== Zcchc8 (Zinc finger CCHC domain-containing protein 8), Mus musculus ==

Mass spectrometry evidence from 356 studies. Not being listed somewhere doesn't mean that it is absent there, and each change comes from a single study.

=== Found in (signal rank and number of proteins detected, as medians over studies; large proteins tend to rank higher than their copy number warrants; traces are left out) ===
CGR8 cells — no. 580 of 6000 (1 study)
pluripotent stem cells — no. 720 of 7000 (1 study)
colon epithelium (Mus musculus with Citrobacter rodentium) — no. 840 of 6300 (1 study)
BMA3.1A7 cells — no. 940 of 5500 (1 study)
hepatoma cells — no. 1200 of 8600 (1 study)
retinal progenitor cells — no. 1000 of 4700 (1 study)
blood myeloid cells — no. 1200 of 6000 (1 study)
mIMCD-3 cells — no. 1200 of 5100 (2 studies, 1100 to 1200)
thymus — no. 1500 of 7800 (3 studies, 1500 to 2300)
intestinal crypts — no. 1100 of 3800 (2 studies, 690 to 1400)
MII oocytes — no. 1200 of 5200 (2 studies, 1100 to 1300)
E0771 cells — no. 1400 of 6000 (1 study)
adipose tissue — no. 1500 of 6500 (1 study)
B16-F10 cells — no. 1600 of 7400 (1 study)
kidney medullary cells — no. 1200 of 4200 (1 study)
J774A.1 cells — no. 1500 of 5900 (1 study)
bone marrow inflammatory monocytes — no. 1600 of 6700 (1 study)
lymph node T cells — no. 1700 of 7000 (1 study)
spermatogonia — no. 1600 of 5900 (2 studies, 1100 to 2100)
B cells — no. 1700 of 6800 (2 studies, 1400 to 1900)
bone marrow pro/pre-B cells — no. 1300 of 4200 (1 study)
late 1-cell embryo — no. 1500 of 5200 (2 studies)
preMegE bone marrow progenitors — no. 1300 of 4200 (1 study)
CD4+ T cells — no. 1700 of 7100 (7 studies, 1500 to 2900)
activated B cells — no. 1800 of 7800 (2 studies, 1600 to 2100)
bone marrow — no. 1800 of 7600 (2 studies, 1700 to 1900)
Th17 cells — no. 1600 of 6000 (1 study)
embryonic stem cells — no. 1500 of 5000 (24 studies, middle half 1100 to 1900)
MEF cells — no. 1500 of 5100 (1 study)
blood progenitor cells — no. 2000 of 8300 (1 study)
cortical neurons (Mus musculus with West Nile virus) — no. 1500 of 4800 (1 study)
colon epithelial cells — no. 1700 of 5800 (4 studies, 1600 to 3200)
embryo head — no. 1900 of 7400 (1 study)
muscle stem cells — no. 1700 of 5900 (2 studies, 1500 to 1900)
intestine — no. 2000 of 7800 (2 studies, 1100 to 2900)
mast cells — no. 1800 of 6600 (1 study)
neural progenitor cells — no. 1600 of 4600 (2 studies, 1500 to 1700)
CD8+ T cells — no. 1900 of 6600 (13 studies, middle half 1700 to 2000)
preCFU-E bone marrow progenitors — no. 1500 of 4400 (1 study)
blastocyst — no. 1600 of 4400 (3 studies, 1300 to 2300)
ML-1 cells — no. 2000 of 7000 (1 study)
posterior presomitic mesoderm — no. 2000 of 7400 (1 study)
forebrain — no. 2000 of 7600 (1 study)
IMG microglial cells — no. 2100 of 7700 (2 studies, 1700 to 2500)
spleen T cells — no. 1400 of 3300 (1 study)
somites — no. 2100 of 7500 (1 study)
anterior presomitic mesoderm — no. 2100 of 7500 (1 study)
microglia — no. 1900 of 6100 (8 studies, middle half 1500 to 2800)
spermatocytes — no. 2100 of 7000 (1 study)
liver sinusoidal endothelial cells — no. 2000 of 6500 (1 study)
embryo — no. 1900 of 5400 (2 studies, 1300 to 2400)
round spermatids — no. 2000 of 6100 (2 studies, 2000 to 2100)
AML cells — no. 1900 of 5600 (1 study)
cytotoxic T cells — no. 2100 of 6600 (5 studies, 1600 to 2300)
induced regulatory T cells — no. 1600 of 3800 (1 study)
macrophages — no. 2000 of 5500 (2 studies, 1900 to 2100)
neuroblastoma tumor — no. 2400 of 8200 (2 studies)
bone marrow-derived macrophages — no. 2100 of 6200 (8 studies, middle half 1500 to 2600)
spleen — no. 2100 of 6300 (12 studies, middle half 1900 to 2700)
leukemia stem cells — no. 2100 of 6100 (2 studies, 2000 to 2200)
spleen B cells — no. 2100 of 5900 (2 studies, 1900 to 2300)
gastruloids — no. 2000 of 5000 (1 study)
γδT17 cells — no. 2200 of 6100 (1 study)
fetal liver HSPCs — no. 1700 of 3800 (1 study)
spinal cord neural stem cells — no. 2100 of 5400 (1 study)
activated splenocytes — no. 2000 of 5000 (1 study)
bone marrow monocytes — no. 1800 of 4100 (1 study)
large intestine — no. 2400 of 7300 (1 study)
pancreatic cancer cells — no. 2400 of 7100 (1 study)
ovary — no. 2400 of 6900 (2 studies, 2200 to 2600)
renal proximal tubule cells — no. 1300 of 2000 (1 study)
pancreatic epithelial cells — no. 2100 of 5400 (1 study)
LM3 cells — no. 2200 of 5800 (1 study)
brain endothelial cells — no. 2200 of 5500 (3 studies, 2100 to 3600)
Th2 cells — no. 2500 of 7200 (2 studies, 2200 to 2800)
liver-recruited macrophages — no. 2000 of 4600 (1 study)
lineage-negative bone marrow cells — no. 1900 of 4000 (1 study)
NIH-3T3 cells — no. 2500 of 6800 (3 studies, 1600 to 4400)
lung neutrophils — no. 1900 of 4000 (2 studies, 1700 to 2100)
hepatocytes — no. 2400 of 6600 (3 studies, 1100 to 3300)
T cells — no. 2400 of 6100 (3 studies, 1800 to 2500)
embryonic cerebral cortex — no. 2400 of 6200 (2 studies, 2100 to 2600)
embryonic fibroblasts — no. 2400 of 6400 (19 studies, middle half 1900 to 3100)
naive CD4+ T cells — no. 2000 of 4200 (2 studies)
neural stem cells — no. 2000 of 4000 (3 studies, 1900 to 2200)
intestinal epithelial cells — no. 2600 of 7300 (1 study)
femur — no. 2500 of 6200 (1 study)
natural killer cells — no. 2100 of 4600 (2 studies, 1900 to 2300)
cardiac outflow tract — no. 2500 of 6200 (1 study)
lung tumor — no. 2100 of 4400 (1 study)
KP-1 cells — no. 1900 of 3600 (1 study)
N9 microglia — no. 2600 of 6300 (1 study)
immortalized bone marrow-derived macrophages — no. 2500 of 5700 (2 studies, 1600 to 3300)
activated CD4+ T cells — no. 2200 of 4400 (1 study)
naive CD8+ T cells — no. 2200 of 4700 (2 studies, 2000 to 2500)
primary myoblasts — no. 2300 of 5000 (2 studies, 1800 to 2800)
MutuDC cells — no. 2600 of 6400 (1 study)
kidney — no. 2600 of 6300 (8 studies, middle half 1900 to 3200)
activated T cells — no. 1600 of 2300 (1 study)
Pfa1 cells — no. 2100 of 4100 (1 study)
heart — no. 2300 of 4900 (3 studies, 2000 to 2900)
iKras PDAC cells — no. 2400 of 5100 (1 study)
head — no. 2600 of 5800 (1 study)
preosteoclasts — no. 2500 of 5600 (1 study)
mammary tumor cells — no. 1800 of 2700 (1 study)
bEnd.3 cells — no. 2500 of 5300 (2 studies)
muscle satellite cells — no. 1800 of 2700 (1 study)
bone marrow neutrophils — no. 2200 of 4000 (3 studies, 2000 to 2600)
neocortex — no. 2500 of 5100 (1 study)
pelvis — no. 2700 of 6100 (1 study)
RAW264.7 cells — no. 2500 of 5300 (3 studies, 1500 to 2900)
Neuro-2a cells — no. 2900 of 7200 (2 studies, 2300 to 3600)
liver endothelial cells — no. 2200 of 4100 (1 study)
cortical neurons — no. 2700 of 6200 (4 studies, 1400 to 4300)
forearm bone — no. 2800 of 6400 (1 study)
neural retina — no. 2700 of 6200 (2 studies, 2700 to 2800)
LLC cells — no. 2600 of 5500 (1 study)
retina — no. 2400 of 4800 (7 studies, 1400 to 4900)
RAW264.7 cells (Mus musculus with Streptococcus suis) — no. 1900 of 2800 (1 study)
osteoclasts — no. 2100 of 3400 (1 study)
Hepa 1-6 cells — no. 2800 of 6100 (2 studies, 2700 to 2800)
B16 cells — no. 2700 of 5600 (1 study)
forepaw — no. 2100 of 3500 (1 study)
fibroblasts — no. 2900 of 6400 (2 studies, 1900 to 3900)
colon — no. 2900 of 6100 (6 studies, 1800 to 4100)
Hoxb8 progenitor cells — no. 2600 of 4800 (1 study)
stomach — no. 3300 of 7700 (3 studies, 2300 to 3400)
small cell lung cancer cells — no. 2800 of 5700 (1 study)
intestinal organoids — no. 2500 of 4600 (3 studies, 1500 to 2700)
testis — no. 3000 of 6600 (6 studies, 2200 to 3800)
Paneth cells — no. 2600 of 4600 (1 study)
Ba/F3 cells — no. 2800 of 5300 (2 studies, 2700 to 2800)
skeletal muscle — no. 3300 of 7500 (2 studies, 2000 to 4600)
glomeruli — no. 3800 of 9700 (1 study)
MH22a cells — no. 3000 of 6300 (1 study)
kidney glomerulus — no. 3600 of 8800 (1 study)
Paneth cells (Mus musculus with Salmonella enterica) — no. 2600 of 4600 (1 study)
alveolar macrophages — no. 2500 of 4000 (1 study)
C2C12 cells — no. 3000 of 6100 (2 studies, 2800 to 3300)
lung — no. 3200 of 6600 (11 studies, middle half 2900 to 3700)
glomerulus — no. 3100 of 6300 (3 studies, 2100 to 3800)
small intestine — no. 2900 of 5200 (1 study)
subcutaneous white adipose tissue — no. 3500 of 7100 (2 studies, 3400 to 3600)
blood basophils — no. 2500 of 3700 (1 study)
Hoxb8-derived neutrophils — no. 2600 of 3900 (1 study)
BV-2 cells — no. 3300 of 6200 (3 studies, 3200 to 3600)
diaphragm — no. 3300 of 6100 (1 study)
podocytes — no. 3700 of 7400 (1 study)
AML12 cells — no. 2700 of 4100 (3 studies, 2300 to 3300)
marginal zone B cells — no. 3000 of 4900 (1 study)
splenic marginal zone B cells — no. 3000 of 4900 (1 study)
cultured microglia — no. 3600 of 7000 (1 study)
GT1-7 cells — no. 2800 of 4200 (1 study)
ileum — no. 3400 of 6100 (1 study)
pancreas — no. 3800 of 7400 (2 studies, 3700 to 3900)
liver — no. 3600 of 6500 (27 studies, middle half 3400 to 3900)
astrocytes — no. 3700 of 6800 (2 studies, 3500 to 3800)
aorta — no. 3200 of 4800 (1 study)
distal colon — no. 3500 of 6000 (1 study)
peritoneal macrophages — no. 3800 of 6800 (1 study)
gonadal adipose tissue — no. 3700 of 6400 (1 study)
MIN6 cells — no. 4200 of 8300 (1 study)
proximal colon — no. 3600 of 5900 (1 study)
hematopoietic progenitor cells — no. 3800 of 6600 (1 study)
cortical GFP-negative cells — no. 3200 of 4700 (1 study)
spinal cord stem cell cultures — no. 3300 of 4900 (1 study)
late 2-cell embryo — no. 3400 of 5200 (2 studies, 3300 to 3600)
lung adenocarcinoma cells — no. 3600 of 5500 (1 study)
cerebellum — no. 4000 of 6900 (3 studies, 2600 to 4700)
gonadal white adipocytes — no. 4200 of 7600 (1 study)
lung fibroblasts — no. 4100 of 7100 (1 study)
paw skin — no. 4100 of 6900 (2 studies, 3900 to 4200)
skin fibroblasts — no. 3600 of 5400 (1 study)
thoracic aorta — no. 4500 of 7900 (1 study)
brain — no. 4400 of 7600 (6 studies, 2600 to 6800)
tenocytes — no. 4000 of 6200 (1 study)
pancreatic islets — no. 4300 of 7200 (2 studies, 3400 to 5200)
NSC-34 cells — no. 4100 of 6300 (1 study)
cerebral cortex — no. 4500 of 6900 (4 studies, 4000 to 4900)
hippocampus — no. 4700 of 7300 (5 studies, 4400 to 5100)
spinal cord macrophages — no. 5000 of 8400 (1 study)
hippocampal neurons — no. 5300 of 8000 (1 study)
striatum — no. 5700 of 8800 (1 study)

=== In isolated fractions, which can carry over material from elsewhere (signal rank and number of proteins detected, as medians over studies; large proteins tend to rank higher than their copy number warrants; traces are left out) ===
embryonic fibroblasts, chromatin gradient fraction 2 — no. 180 of 1900 (1 study)
pluripotent stem cells, chromatin — no. 620 of 5600 (1 study)
C2C12 cells, nucleus — no. 760 of 5800 (1 study)
iKras PDAC cells, RNA-bound proteins (OOPS interface) — no. 470 of 2200 (1 study)
embryonic stem cells, nucleus — no. 1100 of 6700 (1 study)
embryonic stem cells, chromatin — no. 860 of 3400 (4 studies, 470 to 980)
brain, nucleus — no. 820 of 3100 (1 study)
early differentiated embryonic stem cells, chromatin — no. 1000 of 4200 (1 study)
embryonic stem cells, nuclear extract — no. 990 of 3800 (1 study)
bone marrow, cytoplasm — no. 1600 of 8000 (1 study)
bone marrow, membranes — no. 1700 of 8500 (1 study)

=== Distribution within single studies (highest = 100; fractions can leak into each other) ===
thymus 100, spleen 42
MII oocytes 100, late 1-cell embryo 81, late 2-cell embryo 19
MII oocytes 100, late 1-cell embryo 72, blastocyst 43, morula 21, down to 8-cell embryo 17
microglia 100, BV-2 cells 26, cultured microglia 19
bone marrow 100, spleen 90, large intestine 76, kidney 75, down to skeletal muscle 27
fractions of neural stem cells: nucleus 100, cytosol 57, whole 47

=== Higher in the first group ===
blastocyst vs full-grown oocyte, in blastocysts from C57BL/6J female x PWK/PhJ male mice, cultured in vitro from 8-cell embryos vs full-grown oocytes of C57BL/6J female mice: quantified only in Blastocyst (n=2)
wild-type C. rodentium-attached cells (6 dpi) vs uninfected, in EpCAM+ colonic epithelial cells sorted from distal colon of C57BL/6 mice: 1.5x (n=3)
CRM12 C. rodentium-attached cells (6 dpi) vs uninfected, in EpCAM+ colonic epithelial cells sorted from distal colon of C57BL/6 mice: 1.3x (n=3)
LPS (24 h) vs untreated, in MARCKS knockout cells, in immortalized mouse macrophages with CRISPR MARCKS knockout: 2x (n=3)
wild-type Citrobacter rodentium infection vs uninfected, in intestinal epithelial cells isolated from the colon of mice: 1.5x (n=2)
C26 tumour-bearing cachexia vs PBS control, both vehicle-treated, in liver of adult male CD2F1 mice: 1.6x (n=4)
HCC recurrence vs no recurrence, in distant normal liver tissue of mice with hepatocellular carcinoma: 1.8x (n=7)
valinomycin vs vehicle, in mouse NIH-3T3 fibroblasts: quantified only in Valinomycin (n=3)
siRNA knockdown vs negative control siRNA, in cultured NG2-positive pericytes from mouse skin: 2.2x (n=3)

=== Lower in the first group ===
LPS + IL-4 stimulation vs naive, in primary B cells from mouse lymph nodes, activated in culture: 1.8x (n=3)
activated vs naive, in primary B cells from mouse lymph nodes: 1.7x (n=3)
LPS and IL-4 (24 h) vs naive, in CD19+ B cells sorted from lymph nodes of adult C57BL/6 mice: 2x (n=3)
anti-CD40 + IL-4 (40 h) vs naive, in B cells purified from lymph nodes of adult C57BL/6 mice: 1.7x (n=3)
anti-IgM (40 h) vs naive, in B cells purified from lymph nodes of adult C57BL/6 mice: 1.6x (n=3)
anti-IgM + anti-CD40 (40 h) vs naive, in B cells purified from lymph nodes of adult C57BL/6 mice: 1.6x (n=3)
anti-IgM + anti-CD40 + IL-4 (40 h) vs naive, in B cells purified from lymph nodes of adult C57BL/6 mice: 1.6x (n=3)
anti-IgM + IL-4 (40 h) vs naive, in B cells purified from lymph nodes of adult C57BL/6 mice: 1.6x (n=3)
Compound 27 Elovl1 inhibitor (5 days) vs vehicle, in cytoplasmic fraction of bone marrow cells from INR leukemic mice co-cultured with bone marrow endothelial cells: 1.9x (n=3)
leukemia with heterozygous mutant IL7R vs control pro/pre-B cells, in sorted CD45-intermediate B220-intermediate IgM-negative pro- and pre-B cell precursors from bone marrow of mice: 1.5x (n=3)
4 weeks vs 1 week of age, in brain of C57BL/6J mice: 1.6x (n=9)
72 h of epiblast-like cell induction vs untreated, in mouse embryonic stem cells (E14TG2a) differentiated towards epiblast-like cells: 1.7x (n=4)
72 h vs 0 h, in mouse embryonic stem cell-derived gastruloids: 1.5x (n=3)
96 h vs 0 h, in mouse embryonic stem cell-derived gastruloids: 1.5x (n=3)
late 2-cell embryos vs late 1-cell embryos, in late 2-cell embryos of B6D2F1 mice vs late 1-cell embryos of B6D2F1 mice: 4.4x (n=2)
late 2-cell embryo vs late 1-cell embryo, in mouse oocytes and preimplantation embryos: 3.8x (n=3)
tirapazamine-resistant subline (kept in 5 µM tirapazamine) vs parental line, in mouse MH22a hepatoma cells: 1.3x (n=3)
beta-cell Vps41 knockout vs floxed control, in pancreatic islets of female mice: 1.7x (n=3)
24 h 2D culture of primary hepatocytes vs whole liver, in primary hepatocytes isolated from liver of adult male C57BL/6NTac mice and 2D-cultured vs liver of adult male C57BL/6NTac mice: 3x (n=8)

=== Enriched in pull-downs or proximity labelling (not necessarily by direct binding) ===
mTurbo-RBM7 (10 min biotin) vs untagged cells (10 min biotin), in streptavidin pull-downs from mouse embryonic stem cells: 420x (n=3)
GR ChIP vs IgG ChIP, low-fat diet, in anti-GR chromatin pull-downs from liver of mice on a low-fat diet vs anti-IgG chromatin pull-downs from liver of mice on a low-fat diet: quantified only in LF GR (n=3)
GR ChIP vs IgG ChIP, high-fat diet, in anti-GR chromatin pull-downs from liver of mice on a high-fat diet vs anti-IgG chromatin pull-downs from liver of mice on a high-fat diet: quantified only in HF GR (n=3)
PROX1 pull-down vs IgG control, with benzonase, in benzonase-treated chromatin immunoprecipitates from formaldehyde-crosslinked liver of C57BL/6N mice: quantified only in PROX1 (n=4)
let-7c pull-down vs negative control RNA pull-down, in RNA pull-downs from mouse Neuro-2a cells: quantified only in let-7c (n=3)
let-7c pull-down vs beads alone, in RNA pull-downs from mouse Neuro-2a cells: quantified only in let-7c (n=3)
wild-type SFPQ pull-down vs empty vector, in co-immunoprecipitations from mouse N2A cells expressing HA-tagged human SFPQ variants or empty vector: 3.5x (n=4)
altSFPQ pull-down vs empty vector, in co-immunoprecipitations from mouse N2A cells expressing HA-tagged human SFPQ variants or empty vector: 2.9x (n=4)
NLS-truncated SFPQ pull-down vs empty vector, in co-immunoprecipitations from mouse N2A cells expressing HA-tagged human SFPQ variants or empty vector: 2.7x (n=4)

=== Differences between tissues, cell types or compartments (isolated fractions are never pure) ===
isolated brain endothelial cells vs full brain tissue, in Mus musculus: 5.4x higher (n=4)
kidney vs brain, in Mus musculus: 1.5x higher (n=2)
kidney vs liver, ZT7, in Mus musculus nuclear extract: 1.6x higher (n=3)
nucleus vs whole cell input, in mouse neural stem cells: 2x higher (n=4)
nucleus vs cytosol, in mouse neural stem cells: 1.6x higher (n=4)
thymus vs spleen, in Mus musculus: 2x higher (n=3)

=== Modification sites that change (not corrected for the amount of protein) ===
S411 phosphorylation (Q9CYA6): etoposide (0.5 µM, 4 h) vs untreated, in mouse embryonic stem cells grown in SILAC medium: 2.2x lower (n=2)
S413 phosphorylation (Q9CYA6): cisplatin (5 µM, 4 h) vs untreated, in mouse embryonic stem cells grown in SILAC medium: 3.3x higher (n=6)
S423 phosphorylation (Q9CYA6): JAK2 V617F vs wild-type JAK2, both untreated, in mouse Ba/F3 pro-B cells expressing JAK2: 3.2x lower (n=4)
S423 phosphorylation (Q9CYA6): EPO vs untreated, wild-type JAK2, in mouse Ba/F3 pro-B cells expressing JAK2: 3.2x lower (n=4)
S423 phosphorylation (Q9CYA6): 1-NM-PP1 vs DMSO pretreatment, both with 4OHT induction, in Erk1-knockout, Erk2-null mouse embryonic stem cells expressing analogue-sensitive Erk2 Q103A and inducible cRAF-ErT2: 3.6x lower (n=3)
S426 phosphorylation (Q9CYA6): 4OHT induction of cRAF-ErT2 (2 h) vs non-induced, both with DMSO, in Erk1-knockout, Erk2-null mouse embryonic stem cells expressing analogue-sensitive Erk2 Q103A and inducible cRAF-ErT2: 1.7x lower (n=3)
S429 phosphorylation (Q9CYA6): pilocarpine-induced status epilepticus vs mock treatment, both 4 h after, diazepam given to both, in hippocampus of adult male C57BL/6N mice: 1.5x lower (n=4)
S501 phosphorylation (Q9CYA6): ruxolitinib and EPO vs EPO alone, wild-type JAK2, in mouse Ba/F3 pro-B cells expressing JAK2: 4.1x lower (n=4)
S503 phosphorylation (Q9CYA6): chronic insulin vs untreated, both insulin-stimulated, in mouse 3T3-L1 adipocytes differentiated in culture: 2.4x higher (n=4)
S503 phosphorylation (Q9CYA6): JAK2 V617F vs wild-type JAK2, both untreated, in mouse Ba/F3 pro-B cells expressing JAK2: 2.9x higher (n=4)
S503 phosphorylation (Q9CYA6): HBSS starvation (1 h) vs fed DMEM, in ULK1-re-expressing cells, in ULK1/ULK2 double knockout mouse embryonic fibroblasts: 2.1x lower (n=5)
S601 phosphorylation (Q9CYA6): chronic insulin vs untreated, both insulin-stimulated, in mouse 3T3-L1 adipocytes differentiated in culture: 1.9x higher (n=4)
S601 phosphorylation (Q9CYA6): JAK2 V617F vs wild-type JAK2, both untreated, in mouse Ba/F3 pro-B cells expressing JAK2: 1.9x higher (n=4)
S601 phosphorylation (Q9CYA6): 72 h of epiblast-like cell induction vs untreated, in mouse embryonic stem cells (E14TG2a) differentiated towards epiblast-like cells: 2.7x lower (n=4)
S660 phosphorylation (Q9CYA6): 4OHT induction of cRAF-ErT2 (2 h) vs non-induced, both with DMSO, in Erk1-knockout, Erk2-null mouse embryonic stem cells expressing analogue-sensitive Erk2 Q103A and inducible cRAF-ErT2: 1.6x higher (n=3)
S660 phosphorylation (Q9CYA6): long-acting glucagon analogue vs vehicle, chow diet, in liver of mice: 1.5x lower (n=4)
S697 phosphorylation (Q9CYA6): Fgfr2 lacking exon 18 overexpression vs GFP, in mouse NMuMG mammary epithelial cells stably expressing the indicated construct: 1.6x lower (n=4)
T474 phosphorylation (Q9CYA6): etoposide (0.5 µM, 4 h) vs untreated, in mouse embryonic stem cells grown in SILAC medium: 1.7x higher (n=2)
T474 phosphorylation (Q9CYA6): Fgfr2 lacking exon 18 overexpression vs GFP, in mouse NMuMG mammary epithelial cells stably expressing the indicated construct: 1.8x lower (n=4)
T474 and/or T482 phosphorylation (Q9CYA6): BCNU and auranofin (2 h) vs untreated, both stimulated with insulin, in 3T3-L1 adipocytes differentiated in culture from fibroblasts: 2.9x lower (n=4)
T474 and/or T482 phosphorylation (Q9CYA6): chronic insulin vs untreated, both insulin-stimulated, in mouse 3T3-L1 adipocytes differentiated in culture: 2.1x higher (n=4)
T482 phosphorylation (Q9CYA6): EPO vs untreated, wild-type JAK2, in mouse Ba/F3 pro-B cells expressing JAK2: 3.8x lower (n=4)
T482 phosphorylation (Q9CYA6): ruxolitinib and EPO vs EPO alone, wild-type JAK2, in mouse Ba/F3 pro-B cells expressing JAK2: 5.6x higher (n=4)
T495 phosphorylation (Q9CYA6): JAK2 V617F vs wild-type JAK2, both untreated, in mouse Ba/F3 pro-B cells expressing JAK2: 1.8x higher (n=4)
T495 phosphorylation (Q9CYA6): quizartinib (24 h) vs untreated, in mouse Ba/F3 cells expressing FLT3-ITD with the insertion in the juxtamembrane domain: 2.1x higher (n=4)
T495 phosphorylation (Q9CYA6): HBSS starvation (1 h) vs fed DMEM, in ULK1-re-expressing cells, in ULK1/ULK2 double knockout mouse embryonic fibroblasts: 2.7x higher (n=5)
T495 phosphorylation (Q9CYA6): 450 mOsm/l medium vs 350 mOsm/l control, both at 37 °C, in quiescent primary lung fibroblasts from mice, grown to confluence in culture: 1.4x lower (n=2)
T499 phosphorylation (Q9CYA6): insulin stimulation vs no insulin, both untreated, in 3T3-L1 adipocytes differentiated in culture from fibroblasts: 3.3x lower (n=4)
T499 phosphorylation (Q9CYA6): chronic insulin vs untreated, both insulin-stimulated, in mouse 3T3-L1 adipocytes differentiated in culture: 2.6x higher (n=4)